**cer Crammer in Drosophila melanogaster**

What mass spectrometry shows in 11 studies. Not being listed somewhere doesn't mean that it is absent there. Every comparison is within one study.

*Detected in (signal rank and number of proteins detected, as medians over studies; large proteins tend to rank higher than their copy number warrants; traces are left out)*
  S2 cells (Drosophila melanogaster with Cricket paralysis virus)  #820 of 1400 (1 study)
  flight muscle  #1100 of 2200 (1 study)
  midgut  #1100 of 2400 (1 study)
  S2 cells  #860 of 1400 (1 study)
  prepupa  #2000 of 6900 (1 study)
  whole body  #2200 of 4900 (2 studies, 1200 to 3300)
  testis  #2400 of 5700 (1 study)
  head  #3200 of 5300 (3 studies, 1200 to 3600)

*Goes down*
  heterozygous atg2 mutation vs mtDNA mutator alone — whole third instar Drosophila melanogaster larvae — 2× (n=4)
  heterozygous dilp1 mutation vs mtDNA mutator alone — whole third instar Drosophila melanogaster larvae — 2.2× (n=4)
  heterozygous tim14 mutation vs mtDNA mutator alone — whole third instar Drosophila melanogaster larvae — 2.7× (n=4)
  Lsp2 knockdown vs control — Drosophila melanogaster prepupae — 1.5× (n=6)

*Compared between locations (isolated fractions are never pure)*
  jump muscle vs flight muscle — Drosophila melanogaster — 1.7× higher (n=2)